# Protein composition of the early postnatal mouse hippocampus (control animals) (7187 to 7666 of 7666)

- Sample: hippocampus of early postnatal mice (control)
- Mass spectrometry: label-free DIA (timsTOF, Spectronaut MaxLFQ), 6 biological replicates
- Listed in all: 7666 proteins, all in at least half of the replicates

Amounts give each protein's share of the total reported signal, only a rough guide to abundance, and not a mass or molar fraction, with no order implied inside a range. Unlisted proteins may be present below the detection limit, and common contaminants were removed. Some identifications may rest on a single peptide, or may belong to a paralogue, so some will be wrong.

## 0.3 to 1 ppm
symbol,name
2700097O09Rik,RIKEN cDNA 2700097O09 gene
Actr6,Actin-related protein 6
Adat1,tRNA-specific adenosine deaminase 1
Afg1l,AFG1-like ATPase
Ankrd27,Ankyrin repeat domain-containing protein 27
Arid2,AT-rich interactive domain-containing protein 2
Art3,Ecto-ADP-ribosyltransferase 3
Asf1a,Histone chaperone ASF1A
Atg101,Autophagy-related protein 101
Atg14,Beclin 1-associated autophagy-related key regulator
Atp11b,Phospholipid-transporting ATPase IF
Atp2a3,Sarcoplasmic/endoplasmic reticulum calcium ATPase 3
Axin1,Axin-1
B3galt2,"Beta-1,3-galactosyltransferase 2"
Bbs9,Protein PTHB1
Bloc1s6,Biogenesis of lysosome-related organelles complex 1 subunit 6
Bptf,Bromodomain PHD finger transcription factor
Caap1,Caspase activity and apoptosis inhibitor 1
Cables2,CDK5 and ABL1 enzyme substrate 2
Camta1,Calmodulin-binding transcription activator 1
Carnmt1,Carnosine N-methyltransferase
Cavin2,Caveolae-associated protein 2
Cbll1,E3 ubiquitin-protein ligase Hakai
Ccdc117,Coiled-coil domain-containing protein 117
Ccdc120,Coiled-coil domain-containing protein 120
Ccndbp1,Cyclin-D1-binding protein 1
Ccp110,Centriolar coiled-coil protein of 110 kDa
Cd59a,CD59A glycoprotein
Cdc27,Cell division cycle protein 27 homolog
Cdh5,Cadherin-5
Ceacam1,Cell adhesion molecule CEACAM1
Cebpz,CCAAT/enhancer-binding protein zeta
Chml,Rab proteins geranylgeranyltransferase component A 2
Chst15,Carbohydrate sulfotransferase 15
Clasrp,CLK4-associating serine/arginine rich protein
Cln6,"Ceroid-lipofuscinosis, neuronal 6"
Clock,Circadian locomoter output cycles protein kaput
Cmss1,Protein CMSS1
Cmtm3,CKLF-like MARVEL transmembrane domain-containing protein 3
Cntnap5b,Contactin-associated protein like 5-2
Coro6,Coronin-6
Cpne9,Copine-9
Crtap,Cartilage-associated protein
Ctdnep1,CTD nuclear envelope phosphatase 1
Cyp2j6,Cytochrome P450 2J6
Ddx24,ATP-dependent RNA helicase DDX24
Ddx51,ATP-dependent RNA helicase DDX51
Ddx56,Probable ATP-dependent RNA helicase DDX56
Ddx59,Probable ATP-dependent RNA helicase DDX59
Def6,Differentially expressed in FDCP 6
Dhrsx,Polyprenol dehydrogenase
Dhx35,DEAH (Asp-Glu-Ala-His) box polypeptide 35
Dnajc18,DnaJ homolog subfamily C member 18
Dnajc21,DnaJ homolog subfamily C member 21
Dnajc28,DnaJ homolog subfamily C member 28
Dnlz,DNL-type zinc finger protein
Dpf3,Zinc finger protein DPF3
Dph6,Diphthine--ammonia ligase
Dusp19,Dual specificity phosphatase 19
Dync2i1,Cytoplasmic dynein 2 intermediate chain 1
Dyrk1b,Dual specificity tyrosine-phosphorylation-regulated kinase 1B
Dysf,Dysferlin
Edrf1,Erythroid differentiation-related factor 1
Ehmt1,Histone-lysine N-methyltransferase EHMT1
Eif2ak4,eIF-2-alpha kinase GCN2
Eno3,2-phospho-D-glycerate hydro-lyase
Ero1b,ERO1-like protein beta
Exosc5,Exosome complex component RRP46
Exosc8,Exosome complex component RRP43
Fa2h,Fatty acid 2-hydroxylase
Fastkd5,"FAST kinase domain-containing protein 5, mitochondrial"
Fbh1,F-box DNA helicase 1
Fbxo45,F-box/SPRY domain-containing protein 1
Fbxw17,F-box and WD-40 domain protein 17
Fbxw8,F-box/WD repeat-containing protein 8
Fkbpl,FK506-binding protein-like
Flywch2,FLYWCH family member 2
Foxo3,Forkhead box protein O3
Fstl1,Follistatin-related protein 1
Fundc1,FUN14 domain-containing protein 1
Fyco1,FYVE and coiled-coil domain-containing protein 1
Gatad2a,Transcriptional repressor p66 alpha
Gbp5,Guanylate-binding protein 5
Gc,Vitamin D-binding protein
Ghdc,GH3 domain-containing protein
Gjb6,Gap junction beta-6 protein
Gjc2,Gap junction gamma-2 protein
Glb1l,Beta-galactosidase-1-like protein
Gm20441,Predicted gene 20441
Gng8,Guanine nucleotide-binding protein G(I)/G(S)/G(O) subunit gamma-8
Gnptg,N-acetylglucosamine-1-phosphotransferase subunit gamma
Gorab,RAB6-interacting golgin
Gpatch8,G patch domain-containing protein 8
Gpn3,GPN-loop GTPase 3
Gpr137,Integral membrane protein GPR137
Gpr68,G-protein coupled receptor 68
Gpr89,Golgi pH regulator
Gtf3c5,General transcription factor 3C polypeptide 5
Hdac3,Histone deacetylase 3
Heatr6,HEAT repeat-containing protein 6
Hira,Protein HIRA
Hmgn3,High mobility group nucleosome-binding domain-containing protein 3
Hs6st2,Heparan-sulfate 6-O-sulfotransferase 2
Iffo1,Non-homologous end joining factor IFFO1
Ift122,Intraflagellar transport protein 122 homolog
Igf2,Insulin-like growth factor 2
Igfbp2,Insulin-like growth factor-binding protein 2
Igkc,Immunoglobulin kappa constant
Ing3,Inhibitor of growth protein 3
Inpp5e,Phosphatidylinositol polyphosphate 5-phosphatase type IV
Insyn2a,Inhibitory synaptic factor 2A
Ints2,Integrator complex subunit 2
Iqcj-Schip1/Schip1,IQCJ-SCHIP1 readthrough transcript protein
Islr,Immunoglobulin superfamily containing leucine-rich repeat protein
Itih1,Inter-alpha-trypsin inhibitor heavy chain H1
Kat8,Histone acetyltransferase KAT8
Kdelr1,ER lumen protein-retaining receptor 1
Kifc3,Kinesin-like protein KIFC3
Kirrel1,Kin of IRRE-like protein 1
Klf12,Krueppel-like factor 12
Klhdc3,Kelch domain-containing protein 3
Krtcap2,Dolichyl-diphosphooligosaccharide--protein glycosyltransferase subunit KCP2
Kxd1,KxDL motif-containing protein 1
L3mbtl4,Lethal(3)malignant brain tumor-like protein 4
Ldb1,LIM domain-binding protein 1
Leprotl1,Leptin receptor overlapping transcript-like 1
Llph,Protein LLP homolog
Lmo3,LIM domain only protein 3
Lratd1,Protein LRATD1
Lrp3,Low density lipoprotein receptor-related protein 3
Lrrc58,Leucine-rich repeat-containing protein 58
Ly75,Lymphocyte antigen 75
Lyrm1,LYR motif-containing protein 1
Macf1,Microtubule-actin cross-linking factor 1
Manea,"Glycoprotein endo-alpha-1,2-mannosidase"
Map3k13,Mitogen-activated protein kinase kinase kinase 13
Mapk11,Mitogen-activated protein kinase 11
Mast4,Microtubule-associated serine/threonine-protein kinase 4
Mcfd2,Multiple coagulation factor deficiency protein 2 homolog
Mcur1,Mitochondrial calcium uniporter regulator 1
Med15,Mediator of RNA polymerase II transcription subunit 15
Med16,Mediator of RNA polymerase II transcription subunit 16
Med22,Mediator of RNA polymerase II transcription subunit 22
Med26,Mediator of RNA polymerase II transcription subunit 26
Men1,Menin
Mettl1,tRNA (guanine-N(7)-)-methyltransferase
Mettl15,12S rRNA N(4)-cytidine methyltransferase METTL15
Mfsd2a,Sodium-dependent lysophosphatidylcholine symporter 1
Mical2,[F-actin]-monooxygenase MICAL2
Micos10,MICOS complex subunit Mic10
Mospd3,Motile sperm domain-containing protein 3
Mpp7,MAGUK p55 subfamily member 7
Mtatp6,ATP synthase F(0) complex subunit a
Mtfmt,"Methionyl-tRNA formyltransferase, mitochondrial"
Mthfd2l,"Bifunctional methylenetetrahydrofolate dehydrogenase/cyclohydrolase 2, mitochondrial"
Mtrf1,"Peptide chain release factor 1, mitochondrial"
Mxra7,Matrix-remodeling-associated protein 7
Myo9b,Unconventional myosin-IXb
Nap1l3,Nucleosome assembly protein 1-like 3
Nek3,Serine/threonine-protein kinase Nek3
Nek6,Serine/threonine-protein kinase Nek6
Neurod1,Neurogenic differentiation factor 1
Nfat5,Nuclear factor of activated T-cells 5
Nfx1,Transcriptional repressor NF-X1
Nfyc,Nuclear transcription factor Y subunit gamma
Nhsl1,NHS-like protein 1
Nhsl3,NHS-like protein 3
Nkain2,Sodium/potassium-transporting ATPase subunit beta-1-interacting protein 2
Nmbr,Neuromedin-B receptor
Nol4,Nucleolar protein 4
Notch2,Neurogenic locus notch homolog protein 2
Nphp4,Nephrocystin-4
Nr2f2,COUP transcription factor 2
Nrip2,Nuclear receptor-interacting protein 2
Ntsr1,Neurotensin receptor type 1
Nucks1,Nuclear ubiquitous casein and cyclin-dependent kinase substrate 1
Nwd1,NACHT domain- and WD repeat-containing protein 1
Nxt1,NTF2-related export protein 1
Ormdl3,ORM1-like protein 3
Osbpl5,Oxysterol-binding protein-related protein 5
Otulinl,Inactive ubiquitin thioesterase OTULINL
Pak1ip1,p21-activated protein kinase-interacting protein 1
Paqr4,Progestin and adipoQ receptor family member 4
Parp8,Protein mono-ADP-ribosyltransferase PARP8
Pcdhga6,Protocadherin gamma A6
Pcf11,Pre-mRNA cleavage complex 2 protein Pcf11
Pde3a,"cGMP-inhibited 3',5'-cyclic phosphodiesterase 3A"
Pdzrn3,E3 ubiquitin-protein ligase PDZRN3
Per1,Period circadian protein homolog 1
Pex10,Peroxisome biogenesis factor 10
Pgap4,GPI-N-acetylgalactosamine transferase PGAP4
Phip,PH-interacting protein
Phyhd1,Phytanoyl-CoA dioxygenase domain-containing protein 1
Plcg2,"1-phosphatidylinositol 4,5-bisphosphate phosphodiesterase gamma-2"
Plekhf1,Pleckstrin homology domain-containing family F member 1
Plekhf2,Pleckstrin homology domain-containing family F member 2
Plscr1,Phospholipid scramblase 1
Pnma8a,Paraneoplastic antigen-like protein 8A
Pnpla7,Patatin-like phospholipase domain-containing protein 7
Podxl,Podocalyxin
Poglut2,Protein O-glucosyltransferase 2
Pop1,"Processing of 1, ribonuclease P/MRP family, (S. cerevisiae)"
Pradc1,Protease-associated domain-containing protein 1
Prelid1,"PRELI domain-containing protein 1, mitochondrial"
Prkdc,DNA-dependent protein kinase catalytic subunit
Prmt2,Protein arginine N-methyltransferase 2
Prr5,Proline-rich protein 5
Psmb9,Proteasome subunit beta type-9
Pyroxd1,Pyridine nucleotide-disulfide oxidoreductase domain-containing protein 1
Q0VG49,Uncharacterized protein C15orf61 homolog
Q3U6N9,UPF0488 protein C8orf33 homolog
Qpctl,Glutaminyl-peptide cyclotransferase-like protein
Rab11fip4,Rab11 family-interacting protein 4
Rbm19,Probable RNA-binding protein 19
Rgl1,Ral guanine nucleotide dissociation stimulator-like 1
Rhbdf1,Inactive rhomboid protein 1
Ric1,Guanine nucleotide exchange factor subunit RIC1
Ric3,Protein RIC-3
Riok3,Serine/threonine-protein kinase RIO3
Rnasel,2-5A-dependent ribonuclease
Rpusd2,Pseudouridylate synthase RPUSD2
Rrp1,Ribosomal RNA processing protein 1 homolog A
Rsbn1,Lysine-specific demethylase 9
Scube1,"Signal peptide, CUB and EGF-like domain-containing protein 1"
Sdhaf1,"Succinate dehydrogenase assembly factor 1, mitochondrial"
Sdhaf3,"Succinate dehydrogenase assembly factor 3, mitochondrial"
Sdk1,Protein sidekick-1
Sdsl,Serine dehydratase-like
Selenok,Selenoprotein K
Sema3e,Semaphorin-3E
Sema6a,Semaphorin-6A
Serpinf2,Alpha-2-antiplasmin
Shpk,Sedoheptulokinase
Ski,Ski oncogene
Slc25a15,Mitochondrial ornithine transporter 1
Slc25a35,Solute carrier family 25 member 35
Slc26a6,Solute carrier family 26 member 6
Slc29a1,Equilibrative nucleoside transporter 1
Slc39a14,Metal cation symporter ZIP14
Slc39a7,Zinc transporter SLC39A7
Slx9,Ribosome biogenesis protein SLX9 homolog
Smad3,Mothers against decapentaplegic homolog
Smim1,Small integral membrane protein 1
Smim14,Small integral membrane protein 14
Smim29,Small integral membrane protein 29
Snx29,Sorting nexin-29
Snx8,Sorting nexin-8
Socs2,Suppressor of cytokine signaling 2
Sowaha,Ankyrin repeat domain-containing protein SOWAHA
Spock3,Testican-3
Spry3,Protein sprouty homolog 3
Sult1a1,Sulfotransferase 1A1
Sumf1,Formylglycine-generating enzyme
Surf2,Surfeit locus protein 2
Tada2b,Transcriptional adaptor 2B
Taf10,Transcription initiation factor TFIID subunit 10
Tank,TRAF family member-associated NF-kappa-B activator
Tapbpl,Tapasin-related protein
Tbc1d30,TBC1 domain family member 30
Tbl3,Transducin beta-like protein 3
TCAIM,"T-cell activation inhibitor, mitochondrial"
Tcp11l2,T-complex protein 11-like protein 2
Ten1,CST complex subunit TEN1
Tfeb,Transcription factor EB
Thada,tRNA (32-2'-O)-methyltransferase regulator THADA
Thbs3,Thrombospondin-3
Tle4,Transducin-like enhancer protein 4
Tma16,Translation machinery-associated protein 16
Tmbim1,Protein lifeguard 3
Tmed1,Transmembrane emp24 domain-containing protein 1
Tmem117,Transmembrane protein 117
Tmem120a,Transmembrane protein 120A
Tmem120b,Transmembrane protein 120B
Tmem179,Transmembrane protein 179
Tmem209,Transmembrane protein 209
Tmem267,Transmembrane protein 267
Tmem29,Transmembrane protein 29
Tmem41a,Transmembrane protein 41A
Tnfaip8l2,Tumor necrosis factor alpha-induced protein 8-like protein 2
Tnrc18,Trinucleotide repeat-containing gene 18 protein
Trps1,Zinc finger transcription factor Trps1
Tspan15,Tetraspanin-15
Ttpa,Alpha-tocopherol transfer protein
Tulp4,Tubby-related protein 4
Tut1,Speckle targeted PIP5K1A-regulated poly(A) polymerase
Ube2q2,Ubiquitin-conjugating enzyme E2 Q2
Ubxn2a,UBX domain-containing protein 2A
Unc79,Protein unc-79 homolog
Uqcc5,Ubiquinol-cytochrome c reductase complex assembly factor 5
Usp16,Ubiquitin carboxyl-terminal hydrolase 16
Usp29,Ubiquitin carboxyl-terminal hydrolase 29
Usp45,Ubiquitin carboxyl-terminal hydrolase 45
Utp15,U3 small nucleolar RNA-associated protein 15 homolog
Vamp3,Vesicle-associated membrane protein 3
Vav2,Guanine nucleotide exchange factor VAV2
Vcpkmt,Protein N-lysine methyltransferase METTL21D
Vma12,Vacuolar ATPase assembly protein VMA12
Vstm2a,V-set and transmembrane domain-containing protein 2A
Vwa5b2,von Willebrand factor A domain-containing protein 5B2
Wdr3,WD repeat-containing protein 3
Wdr36,WD repeat domain 36
Wwp2,NEDD4-like E3 ubiquitin-protein ligase WWP2
Xkr7,XK-related protein 7
Xxylt1,Xyloside xylosyltransferase 1
Xylt1,Xylosyltransferase 1
Xylt2,Xylosyltransferase 2
Yif1a,Protein YIF1A
Yipf4,Protein YIPF4
Ythdc1,YTH domain-containing protein 1
Yy1,Transcriptional repressor protein YY1
Zbtb7a,Zinc finger and BTB domain-containing protein 7A
Zc3h11a,Zinc finger CCCH domain-containing protein 11A
Zfpm2,Zinc finger protein ZFPM2
Zfyve21,Zinc finger FYVE domain-containing protein 21
Zfyve26,Zinc finger FYVE domain-containing protein 26
Zfyve27,Protrudin
Zscan18,Zinc finger and SCAN domain-containing 18

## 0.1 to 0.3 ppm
gene,protein name
Abi3,ABI gene family member 3
Atxn7l3,Ataxin-7-like protein 3
Baiap3,BAI1-associated protein 3
Bap1,Ubiquitin carboxyl-terminal hydrolase BAP1
Bivm,Basic immunoglobulin-like variable motif-containing protein
Bloc1s3,Biogenesis of lysosome-related organelles complex 1 subunit 3
Bmi1,Polycomb complex protein BMI-1
Brd7,Bromodomain-containing protein 7
Brf1,Transcription factor IIIB 90 kDa subunit
Brix1,Ribosome biogenesis protein BRX1 homolog
C1ql1,C1q-related factor
Cabp1,Calcium-binding protein 1
Cav2,Caveolin-2
Ccdc74a,Coiled-coil domain-containing 74A
Cd151,CD151 antigen
Cd248,Endosialin
Cdk4,Cyclin-dependent kinase 4
Chpf2,Hexosyltransferase
Cir1,Corepressor interacting with RBPJ 1
Ciz1,CDKN1A-interacting zinc finger protein 1
Cnep1r1,Nuclear envelope phosphatase-regulatory subunit 1
Cnot8,CCR4-NOT transcription complex subunit 8
Coa8,Cytochrome c oxidase assembly factor 8
Dcbld2,"Discoidin, CUB and LCCL domain-containing protein 2"
Dctpp1,dCTP pyrophosphatase 1
Ddr1,Epithelial discoidin domain-containing receptor 1
Ddx27,Probable ATP-dependent RNA helicase DDX27
Dlc1,Rho GTPase-activating protein 7
Dnajb9,DnaJ homolog subfamily B member 9
Dnttip2,Deoxynucleotidyltransferase terminal-interacting protein 2
Dpyd,Dihydropyrimidine dehydrogenase [NADP(+)]
Dsp,Desmoplakin
Dtx3l,E3 ubiquitin-protein ligase DTX3L
Emilin1,EMILIN-1
Epb41l4b,Band 4.1-like protein 4B
Esf1,ESF1 homolog
Fcgr1,High affinity immunoglobulin gamma Fc receptor I
Fgd5,"FYVE, RhoGEF and PH domain-containing protein 5"
Fgfr1,Fibroblast growth factor receptor 1
Fiz1,Flt3-interacting zinc finger protein 1
Fkbp14,Peptidyl-prolyl cis-trans isomerase FKBP14
Fmc1,Protein FMC1 homolog
Furin,Furin
Fzr1,Fizzy-related protein homolog
Gas6,Growth arrest-specific protein 6
Ggcx,Vitamin K-dependent gamma-carboxylase
Ggnbp2,Gametogenetin-binding protein 2
Gjc3,Gap junction gamma-3 protein
Glce,D-glucuronyl C5-epimerase
Gmeb1,Glucocorticoid modulatory element-binding protein 1
Gpc3,Glypican-3
Gprasp3,G protein-coupled receptor associated sorting protein 3
Gtf2h1,General transcription factor IIH subunit 1
Hcfc2,Host cell factor 2
Hdac9,Histone deacetylase
Heatr5a,HEAT repeat-containing protein 5A
Herpud1,Homocysteine-responsive endoplasmic reticulum-resident ubiquitin-like domain member 1 protein
Hmgn1,Non-histone chromosomal protein HMG-14
Hook2,Protein Hook homolog 2
Inip,SOSS complex subunit C
Itgb1bp1,Integrin beta-1-binding protein 1
Klc3,Kinesin light chain 3
Klhdc8b,Kelch domain-containing protein 8B
Knop1,Lysine-rich nucleolar protein 1
Limd1,LIM domain-containing protein 1
Lims2,LIM and senescent cell antigen-like-containing domain protein 2
Lrig1,Leucine-rich repeats and immunoglobulin-like domains protein 1
Lypd6b,Ly6/PLAUR domain-containing protein 6B
Mfhas1,Malignant fibrous histiocytoma-amplified sequence 1 homolog
Mfsd8,Major facilitator superfamily domain-containing protein 8
Mphosph10,U3 small nucleolar ribonucleoprotein protein MPP10
Nalf1,NALCN channel auxiliary factor 1
Nfkbib,NF-kappa-B inhibitor beta
Npy2r,Neuropeptide Y receptor type 2
Nr4a3,Nuclear receptor subfamily 4 group A member 3
Nsun6,tRNA (cytosine(72)-C(5))-methyltransferase NSUN6
Ormdl1/Ormdl2,ORM1-like protein 1
Pan3,PAN2-PAN3 deadenylation complex subunit Pan3
Pcdhgc4,Protocadherin gamma C4
Pdrg1,p53 and DNA damage-regulated protein 1
Pgpep1,Pyroglutamyl-peptidase 1
Pigb,"GPI alpha-1,2-mannosyltransferase 3"
Pik3r3,Phosphatidylinositol 3-kinase regulatory subunit gamma
Plpp1,Phospholipid phosphatase 1
Plpp4,Phospholipid phosphatase 4
Polr1h,DNA-directed RNA polymerase I subunit RPA12
Polr2d,DNA-directed RNA polymerase II subunit RPB4
Polr3e,DNA-directed RNA polymerase III subunit RPC5
Polr3k,DNA-directed RNA polymerase III subunit RPC10
Ppcdc,Phosphopantothenoylcysteine decarboxylase
Ppp1r14a,Protein phosphatase 1 regulatory subunit 14A
Prkrip1,PRKR-interacting protein 1
Pum3,Pumilio homolog 3
Q32M26,Uncharacterized protein C11orf87 homolog
Q8C5K5,Uncharacterized protein CXorf38 homolog
Rab3d,Ras-related protein Rab-3D
Rbpms,RNA-binding protein with multiple splicing
Rcsd1,CapZ-interacting protein
Recql,ATP-dependent DNA helicase Q1
Rhobtb2,Rho-related BTB domain-containing protein 2
Rnf180,E3 ubiquitin-protein ligase RNF180
Rpgrip1l,Protein fantom
Rtn2,Reticulon-2
Rusc2,AP-4 complex accessory subunit RUSC2
Scn3a,Sodium channel protein type 3 subunit alpha
Selenop,Selenoprotein P
Serpinb6b,"Serine (or cysteine) peptidase inhibitor, clade B, member 6b"
Sgcd,Delta-sarcoglycan
Slc16a7,Monocarboxylate transporter 2
Slc25a33,Solute carrier family 25 member 33
Slc29a3,Equilibrative nucleoside transporter 3
Slc9a9,Sodium/hydrogen exchanger 9
Smpdl3b,Acid sphingomyelinase-like phosphodiesterase 3b
Srxn1,Sulfiredoxin-1
Ssh1,Protein phosphatase Slingshot homolog 1
Stxbp2,Syntaxin-binding protein 2
Suds3,Sin3 histone deacetylase corepressor complex component SDS3
Supt20h,Transcription factor SPT20 homolog
Synpo2,Synaptopodin-2
Tasp1,Threonine aspartase 1
Tbc1d12,TBC1 domain family member 12
Tbp/Tbpl2,TATA-box-binding protein
Tlnrd1,Talin rod domain-containing protein 1
Tmco3,Transmembrane and coiled-coil domain-containing protein 3
Tmem242,Transmembrane protein 242
Tmem67,Meckelin
Tmem74b,Transmembrane protein 74B
Trim37,E3 ubiquitin-protein ligase TRIM37
Trim41,E3 ubiquitin-protein ligase TRIM41
Trmt11,tRNA (guanine(10)-N2)-methyltransferase homolog
Tspan5,Tetraspanin-5
Ttc27,Tetratricopeptide repeat protein 27
Ulk1,Serine/threonine-protein kinase ULK1
Unc50,Protein unc-50 homolog
Unc93b1,Protein unc-93 homolog B1
Urb1,Nucleolar pre-ribosomal-associated protein 1
Zkscan1,Zinc finger protein with KRAB and SCAN domains 1
Zkscan2,Zinc finger with KRAB and SCAN domains 2
Znf219,Zinc finger protein 219
Znf385b,Zinc finger protein 385B
Zscan26,Zinc finger and SCAN domain-containing protein 26

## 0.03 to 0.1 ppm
gene,description
Abitram,Protein Abitram
Actr5,Actin-related protein 5
Ambra1,Activating molecule in BECN1-regulated autophagy protein 1
Gemin7,Gem-associated protein 7
Htr1b,5-hydroxytryptamine receptor 1B
Jmjd1c,Probable JmjC domain-containing histone demethylation protein 2C
Med20,Mediator of RNA polymerase II transcription subunit 20
Nsrp1,Nuclear speckle splicing regulatory protein 1
Pgk2,Phosphoglycerate kinase 2
Samd9l,Sterile alpha motif domain-containing protein 9-like
Slc17a5,Sialin
Tgfbi,Transforming growth factor-beta-induced protein ig-h3
Tmem131,Transmembrane protein 131
Tprn,Taperin
Tril,TLR4 interactor with leucine rich repeats
Tubgcp6,Gamma-tubulin complex component 6
Zc3h13,Zinc finger CCCH domain-containing protein 13
Zfp91,E3 ubiquitin-protein ligase ZFP91
Znf668,Zinc finger protein 668

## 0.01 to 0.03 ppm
symbol,name
Leng8,Leukocyte receptor cluster member 8 homolog
Rell1,RELT-like protein 1
Tatdn2,TatD DNase domain-containing 2